EPSIN2 (Clathrin interactor EPSIN 2) in Arabidopsis thaliana [Q67YI9]

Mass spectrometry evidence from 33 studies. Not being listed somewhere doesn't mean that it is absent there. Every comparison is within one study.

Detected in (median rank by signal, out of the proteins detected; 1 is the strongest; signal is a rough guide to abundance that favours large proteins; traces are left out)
* leaf epidermis (Arabidopsis thaliana with Fusarium graminearum) | #1200 of 3600 (1 study)
* leaf epidermis | #1200 of 3700 (1 study)
* cultured cells | #1400 of 3500 (3 studies, 870 to 2400)
* cell suspension culture | #1800 of 4800 (1 study)
* leaf | #1600 of 3800 (2 studies)
* whole plant | #2300 of 6500 (3 studies, 1300 to 2500)
* rosette | #1500 of 2500 (3 studies, 800 to 3300)
* seedling | #2600 of 5200 (10 studies, middle half 1600 to 2800)
* root | #3000 of 6600 (5 studies, 550 to 4000)
* shoot | #3300 of 6000 (3 studies, 1100 to 4000)
* seed | #4500 of 7800 (1 study)

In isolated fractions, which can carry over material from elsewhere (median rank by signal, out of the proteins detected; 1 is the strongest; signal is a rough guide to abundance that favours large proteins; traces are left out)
* cultured cells, clathrin-coated vesicles | #21 of 3400 (1 study)

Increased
* nitrogen starvation vs control with nitrogen, in atg5 knockout, in Arabidopsis thaliana plants: 6.7× (n=4)

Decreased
* cold (5 °C, 7 days) at low light vs 20 °C at standard light, both with dexamethasone, in leaves of hydroponically grown Arabidopsis thaliana Col-0 wild-type plants: 3.4×
* cold (5 °C, 7 days) in the dark vs 20 °C at standard light, both with dexamethasone, in leaves of hydroponically grown Arabidopsis thaliana Col-0 wild-type plants: 3.8×
* carbon starvation vs control with carbon, in Arabidopsis thaliana Col-0 plants: 2.7× (n=4)
* carbon starvation vs control with carbon, in atg5 knockout, in Arabidopsis thaliana plants: 4.7× (n=4)
* carbon starvation vs control with carbon, in atg7 knockout, in Arabidopsis thaliana plants: 2.2× (n=4)
* carbon starvation vs control with carbon, in atg8 nine-gene mutant, in Arabidopsis thaliana plants: 2.2× (n=4)

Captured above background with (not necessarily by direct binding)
* MKK2-TurboID pull-down vs TurboID alone, in streptavidin-enriched biotinylated proteins from aerial parts of estradiol-induced transgenic Arabidopsis thaliana plants: 4.5× (n=3)
* BIN2-YFP-TurboID vs YFP-YFP-TurboID proximity labeling, in transgenic Arabidopsis thaliana seedlings expressing TurboID fusions, grown 16 days on 14N or 15N medium: 11× (n=2)
* TurboID-YFP-LTI6b pull-down vs no-bait background control, in cesa3je5, in streptavidin pull-downs from 5-day-old Arabidopsis thaliana whole seedlings: quantified only in je5 LTI6b bait (n=3)

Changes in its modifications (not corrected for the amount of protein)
* S282 phosphorylation (Q67YI9): phosphate vs phosphate-starved, in Arabidopsis thaliana suspension cell cultures: 3.7× lower (n=4)
* S282 phosphorylation (Q67YI9): phosphite vs phosphate-starved, in Arabidopsis thaliana suspension cell cultures: 3.3× lower (n=3)